Title: Aedes aegypti Small ribosomal subunit protein uS2 (AAEL008083)

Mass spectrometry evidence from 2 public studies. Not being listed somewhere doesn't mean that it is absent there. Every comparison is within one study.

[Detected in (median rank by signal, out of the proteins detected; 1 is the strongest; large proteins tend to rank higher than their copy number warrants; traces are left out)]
* midgut; no. 110 of 2900 (1 study)
* embryo (Aedes aegypti with Wolbachia pipientis); no. 220 of 1000 (1 study)
* testis (Aedes aegypti with Wolbachia pipientis); no. 420 of 2400 (1 study)